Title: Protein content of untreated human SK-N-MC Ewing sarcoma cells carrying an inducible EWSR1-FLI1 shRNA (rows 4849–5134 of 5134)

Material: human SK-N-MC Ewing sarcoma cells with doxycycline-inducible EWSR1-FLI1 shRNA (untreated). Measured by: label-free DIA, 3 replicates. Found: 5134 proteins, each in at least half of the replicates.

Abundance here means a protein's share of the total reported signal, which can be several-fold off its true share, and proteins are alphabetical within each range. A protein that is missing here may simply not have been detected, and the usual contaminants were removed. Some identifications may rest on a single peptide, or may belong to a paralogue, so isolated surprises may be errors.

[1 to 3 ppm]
Tyrosine-protein kinase ABL1 (ABL1); Actin-related protein 6 (ACTR6); Ankyrin repeat and SOCS box protein 6 (ASB6); Branched-chain alpha-ketoacid dehydrogenase kinase (BCKDK); Polycomb complex protein BMI-1 (BMI1); Biorientation of chromosomes in cell division protein 1 (BOD1); Bromodomain-containing protein 1 (BRD1); Butyrophilin-like protein 9 (BTNL9); Uncharacterized protein C3orf38 (C3orf38); Uncharacterized protein C6orf47 (C6orf47); Sororin (CDCA5); Centromere protein C (CENPC); Cingulin-like protein 1 (CGNL1); CLK4-associating serine/arginine rich protein (CLASRP); Battenin (CLN3); DDB1- and CUL4-associated factor 8 (DCAF8); mRNA-decapping enzyme 1B (DCP1B); Deoxycytidylate deaminase (DCTD); DNA fragmentation factor subunit beta (DFFB); Diacylglycerol kinase beta (DGKB); DnaJ homolog subfamily C member 30, mitochondrial (DNAJC30).
tRNA-dihydrouridine(16/17) synthase [NAD(P)(+)]-like (DUS1L); Dymeclin (DYM); Echinoderm microtubule-associated protein-like 2 (EML2); ERC protein 2 (ERC2); Endoplasmic reticulum lectin 1 (ERLEC1); F-box only protein 44 (FBXO44); Forkhead box protein P4 (FOXP4); Frizzled-2 (FZD2); Gamma-aminobutyric acid receptor-associated protein (GABARAP); Ganglioside-induced differentiation-associated protein 2 (GDAP2); DNA replication complex GINS protein PSF3 (GINS3); Glucoside xylosyltransferase 1 (GXYLT1); Very-long-chain (3R)-3-hydroxyacyl-CoA dehydratase 2 (HACD2); Guanosine-3',5'-bis(diphosphate) 3'-pyrophosphohydrolase MESH1 (HDDC3); Interferon gamma receptor 1 (IFNGR1); Insulin-like growth factor-binding protein 5 (IGFBP5); Integral membrane protein 2B (ITM2B); Keratinocyte-associated transmembrane protein 2 (KCT2); BTB/POZ domain-containing adapter for CUL3-mediated RhoA degradation protein 3 (KCTD10); DNA/RNA-binding protein KIN17 (KIN); Low density lipoprotein receptor adapter protein 1 (LDLRAP1).
Leptin receptor gene-related protein (LEPROT); LIM domain-containing protein 2 (LIMD2); LLGL scribble cell polarity complex component 2 (LLGL2); Leucine-rich repeat and calponin homology domain-containing protein 2 (LRCH2); Leucine-rich repeat-containing protein 20 (LRRC20); Macoilin (MACO1); Mitogen-activated protein kinase kinase kinase kinase 5 (MAP4K5); Mediator of RNA polymerase II transcription subunit 30 (MED30); Myocyte-specific enhancer factor 2A (MEF2A); Adenylyltransferase and sulfurtransferase MOCS3 (MOCS3); Myosin-IIIa (MYO3A); NCK-interacting protein with SH3 domain (NCKIPSD); Nuclear receptor coactivator 4 (NCOA4); Nuclear factor 1 A-type (NFIA); Nuclear factor 1 X-type (NFIX); Neurogranin (NRGN); Osteoclast-stimulating factor 1 (OSTF1); OTU domain-containing protein 5 (OTUD5); PAX-interacting protein 1 (PAXIP1); Pre-B-cell leukemia transcription factor 3 (PBX3); Plexin-A1 (PLXNA1).
Pogo transposable element with KRAB domain (POGK); DNA polymerase subunit gamma-2 (POLG2); DNA-directed RNA polymerases I, II, and III subunit RPABC4 (POLR2K); Protein phosphatase inhibitor 2 (PPP1R2); Protein phosphatase 1 regulatory subunit 35 (PPP1R35); Paxillin (PXN); Sulfhydryl oxidase 1 (QSOX1); Ras-related protein Rab-28 (RAB28); Ras-related protein Rab-33B (RAB33B); Rabenosyn-5 (RBSN); RILP-like protein 1 (RILPL1); Zinc finger protein Rlf (RLF); RNA-binding region-containing protein 3 (RNPC3); Ras-related GTP-binding protein C (RRAGC); Protein S100-A4 (S100A4); Syndecan-2 (SDC2); Histone-lysine N-methyltransferase SETDB1 (SETDB1); Vesicle transport protein SFT2C (SFT2D3); Surfactant protein C (SFTPC); Ski oncogene (SKI); Mitochondrial ornithine transporter 1 (SLC25A15).
High affinity copper uptake protein 1 (SLC31A1); Metal cation symporter ZIP14 (SLC39A14); Small integral membrane protein 7 (SMIM7); Sp110 nuclear body protein (SP110); Secreted phosphoprotein 24 (SPP2); StAR-related lipid transfer protein 7, mitochondrial (STARD7); StAR-related lipid transfer protein 9 (STARD9); Syntaxin-binding protein 4 (STXBP4); SUZ RNA-binding domain-containing (SZRD1); TBC1 domain family member 17 (TBC1D17); TATA box-binding protein-like 1 (TBPL1); Mitochondrial import inner membrane translocase subunit Tim23 (TIMM23); TERF1-interacting nuclear factor 2 (TINF2); TLE family member 5 (TLE5); Porimin (TMEM123); Transmembrane protein 164 (TMEM164); Membralin (TMEM259); tRNA-splicing endonuclease subunit Sen2 (TSEN2); Thioredoxin domain-containing protein 15 (TXNDC15); Ubiquitin-conjugating enzyme E2 E3 (UBE2E3); Ubiquitin-conjugating enzyme E2 J1 (UBE2J1).
Ubiquitin-protein ligase E3B (UBE3B); UL16-binding protein 2 (ULBP2); Serine/threonine-protein kinase ULK3 (ULK3); Uracil phosphoribosyltransferase homolog (UPRT); Ubiquinol-cytochrome c reductase complex assembly factor 6 (UQCC6); Ubiquitin carboxyl-terminal hydrolase 36 (USP36); Vesicle-associated membrane protein 5 (VAMP5); Ventricular zone-expressed PH domain-containing protein homolog 1 (VEPH1); WASH complex subunit 2C (WASHC2C); Bifunctional 3'-5' exonuclease/ATP-dependent helicase WRN (WRN); NEDD4-like E3 ubiquitin-protein ligase WWP2 (WWP2); Protein archease (ZBTB8OS); E3 SUMO-protein ligase ZNF451 (ZNF451); Zinc finger protein 579 (ZNF579); Zinc finger protein 609 (ZNF609).

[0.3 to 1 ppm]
Angiogenic factor with G patch and FHA domains 1 (AGGF1); Alpha-ketoglutarate-dependent dioxygenase alkB homolog 4 (ALKBH4); Homeobox protein aristaless-like 4 (ALX4); Protein angel homolog 2 (ANGEL2); Anoctamin-10 (ANO10); AP-5 complex subunit beta-1 (AP5B1); Rho guanine nucleotide exchange factor 16 (ARHGEF16); Cysteine protease ATG4C (ATG4C); Beta-1,4-galactosyltransferase 5 (B4GALT5); Serine/threonine-protein kinase B-raf (BRAF); Bromodomain-containing protein 8 (BRD8); Bromodomain-containing protein 9 (BRD9); Calcium-binding and coiled-coil domain-containing protein 2 (CALCOCO2); Calcitonin gene-related peptide type 1 receptor (CALCRL); Caspase-1 (CASP1); Chromobox protein homolog 2 (CBX2); Coiled-coil domain-containing protein 8 (CCDC8); CD302 antigen (CD302); Major centromere autoantigen B (CENPB); Rab proteins geranylgeranyltransferase component A 2 (CHML); Corepressor interacting with RBPJ 1 (CIR1); C-type lectin domain family 14 member A (CLEC14A); COMM domain-containing protein 7 (COMMD7); Acyl-CoA-binding protein (DBI).
Protein DENND6A (DENND6A); Dehydrogenase/reductase SDR family member 4 (DHRS4); ATP synthase subunit s, mitochondrial (DMAC2L); Protein DOP1B (DOP1B); Dual specificity protein phosphatase 9 (DUSP9); E2F-associated phosphoprotein (EAPP); ETS-related transcription factor Elf-2 (ELF2); Very long chain fatty acid elongase 2 (ELOVL2); Ephrin type-A receptor 7 (EPHA7); Endoplasmic reticulum-Golgi intermediate compartment protein 2 (ERGIC2); Proteinase-activated receptor 1 (F2R); Protein FAM118A (FAM118A); Protein FAM193A (FAM193A); F-BAR and double SH3 domains protein 2 (FCHSD2); FYVE, RhoGEF and PH domain-containing protein 3 (FGD3); Peptidyl-prolyl cis-trans isomerase FKBP14 (FKBP14); Forkhead box protein P1 (FOXP1); Follistatin-related protein 1 (FSTL1); Frizzled-1 (FZD1); GA-binding protein subunit beta-1 (GABPB1); Galactose-1-phosphate uridylyltransferase (GALT); PDZ domain-containing protein GIPC2 (GIPC2); Glycine N-acyltransferase-like protein 1 (GLYATL1); Guanine nucleotide-binding protein subunit beta-like protein 1 (GNB1L).
GREB1-like protein (GREB1L); Genetic suppressor element 1 (GSE1); Glutathione S-transferase C-terminal domain-containing protein (GSTCD); General transcription factor IIH subunit 4 (GTF2H4); Transcription factor IIIA (GTF3A); T-cell immunomodulatory protein (ITFG1); Integral membrane protein 2C (ITM2C); Inositol 1,4,5-trisphosphate-gated calcium channel ITPR1 (ITPR1); Potassium voltage-gated channel subfamily A member 2 (KCNA2); Lysine-specific demethylase 6A (KDM6A); Kinesin-like protein KIF7 (KIF7); Krueppel-like factor 16 (KLF16); Phospholysine phosphohistidine inorganic pyrophosphate phosphatase (LHPP); Protein MANBAL (MANBAL); Microtubule-associated serine/threonine-protein kinase 3 (MAST3); Myc-associated zinc finger protein (MAZ); E3 ubiquitin-protein ligase makorin-1 (MKRN1); M-phase phosphoprotein 6 (MPHOSPH6); Transcription termination factor 4, mitochondrial (MTERF4); Myosin-13 (MYH13); N-alpha-acetyltransferase 40 (NAA40); NGFI-A-binding protein 2 (NAB2); Nectin-3 (NECTIN3); RNA-binding protein Nova-2 (NOVA2).
Ornithine transcarbamylase, mitochondrial (OTC); Prolyl 3-hydroxylase 3 (P3H3); Endoplasmic reticulum protein SC65 (P3H4); Phenazine biosynthesis-like domain-containing protein (PBLD); Protein PET100 homolog, mitochondrial (PET100); CDP-diacylglycerol--glycerol-3-phosphate 3-phosphatidyltransferase, mitochondrial (PGS1); Polyhomeotic-like protein 3 (PHC3); PHD and RING finger domain-containing protein 1 (PHRF1); Phosphatidylinositol 4-kinase type 2-beta (PI4K2B); E3 SUMO-protein ligase PIAS1 (PIAS1); Phosphatidylinositol 4-phosphate 5-kinase type-1 alpha (PIP5K1A); Plexin-B3 (PLXNB3); Paraneoplastic antigen Ma2 (PNMA2); DNA-directed RNA polymerase II subunit GRINL1A (POLR2M); Nuclear envelope pore membrane protein POM 121C (POM121C); Prostaglandin reductase 3 (PTGR3); Ras-related protein Rab-27A (RAB27A); Ras-related C3 botulinum toxin substrate 2 (RAC2); Probable RNA-binding protein 23 (RBM23); DNA-binding protein RFX5 (RFX5); RecQ-mediated genome instability protein 1 (RMI1); E3 ubiquitin-protein ligase RNF181 (RNF181); RNA polymerase II-associated protein 1 (RPAP1); Protein S100-B (S100B).
Selenoprotein H (SELENOH); Sentrin-specific protease 1 (SENP1); Kidney mitochondrial carrier protein 1 (SLC25A30); Zinc transporter ZIP9 (SLC39A9); Choline transporter-like protein 2 (SLC44A2); Nonsense-mediated mRNA decay factor SMG5 (SMG5); Sorting nexin-24 (SNX24); SPRY domain-containing protein 7 (SPRYD7); SLIT-ROBO Rho GTPase-activating protein 2 (SRGAP2); Serine/arginine-rich splicing factor 8 (SRSF8); Serine/threonine-protein kinase 25 (STK25); Transcription initiation protein SPT3 homolog (SUPT3H); Synaptotagmin-15 (SYT15); TGF-beta-activated kinase 1 and MAP3K7-binding protein 2 (TAB2); Transcription elongation factor A protein-like 3 (TCEAL3); Telomeric repeat-binding factor 2 (TERF2); Mitochondrial import inner membrane translocase subunit Tim17-A (TIMM17A); Serine/threonine-protein kinase tousled-like 1 (TLK1); Transmembrane protein 50A (TMEM50A); Tropomyosin beta chain (TPM2); Trafficking protein particle complex subunit 6A (TRAPPC6A); E3 ubiquitin-protein ligase TRIM38 (TRIM38); Thioredoxin, mitochondrial (TXN2); TYRO protein tyrosine kinase-binding protein (TYROBP).
Ubiquitin-conjugating enzyme E2 E2 (UBE2E2); Vascular endothelial zinc finger 1 (VEZF1); Vacuolar protein sorting-associated protein 37A (VPS37A); WD repeat-containing protein 62 (WDR62); YY1-associated factor 2 (YAF2); Zinc finger and BTB domain-containing protein 25 (ZBTB25); Zinc finger CCCH domain-containing protein 8 (ZC3H8); Zinc finger protein 384 (ZNF384); Zinc finger protein 592 (ZNF592); Zinc finger protein 687 (ZNF687); Zinc finger protein 787 (ZNF787).

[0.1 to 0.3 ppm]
Alpha-amylase 1 (AMY1A); UPF0538 protein C2orf76 (C2orf76); Caspase-9 (CASP9); Cyclic GMP-AMP synthase (CGAS); Plasma membrane ascorbate-dependent reductase CYBRD1 (CYBRD1); Cytohesin-1 (CYTH1); Death-associated protein 1 (DAP); Putative pre-mRNA-splicing factor ATP-dependent RNA helicase DHX32 (DHX32); Ribonuclease 3 (DROSHA); Kinetochore-associated protein DSN1 homolog (DSN1); Choline/ethanolamine transporter FLVCR1 (FLVCR1); Kinesin-like protein KIF18B (KIF18B); Mitochondrial dynamics protein MIEF1 (MIEF1); Mitochondrial fission regulator 2 (MTFR2); Uncharacterized protein NKAPD1 (NKAPD1); PAXIP1-associated glutamate-rich protein 1 (PAGR1); E3 SUMO-protein ligase PIAS2 (PIAS2); Pleckstrin homology domain-containing family A member 3 (PLEKHA3); Centrosomal protein POC5 (POC5); Podocalyxin-like protein 2 (PODXL2); Histone deacetylase complex subunit SAP25 (SAP25); Sodium/hydrogen exchanger 9B2 (SLC9B2); Small integral membrane protein 11 (SMIM11); Transcription initiation factor TFIID subunit 4 (TAF4); Zinc finger C2HC domain-containing protein 1A (ZC2HC1A); Zinc finger protein 618 (ZNF618); Zinc finger protein 740 (ZNF740).

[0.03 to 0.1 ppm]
Protein Churchill (CHURC1); Endomucin (EMCN); Receptor tyrosine-protein kinase erbB-2 (ERBB2); Pre-mRNA-splicing factor 18 (PRPF18); Suppressor of tumorigenicity 7 protein (ST7); 18S rRNA aminocarboxypropyltransferase (TSR3); Ubiquitin carboxyl-terminal hydrolase 30 (USP30); Zinc finger protein 629 (ZNF629).